**Hex2Cer 18:1;O2/26:1**

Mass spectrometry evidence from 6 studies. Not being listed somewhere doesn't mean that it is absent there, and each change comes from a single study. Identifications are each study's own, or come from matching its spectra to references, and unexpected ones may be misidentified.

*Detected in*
  superior frontal grey matter (Homo sapiens): 1 study
  superior frontal white matter (Homo sapiens): 1 study
  superior parietal grey matter (Homo sapiens): 1 study
  superior parietal white matter (Homo sapiens): 1 study
  A375 cells (Homo sapiens): 1 study
  hippocampus (Homo sapiens): 1 study
  blood plasma (Homo sapiens): 1 study
  feces (Homo sapiens): 1 study
  MIA PaCa-2 cells (Homo sapiens): 1 study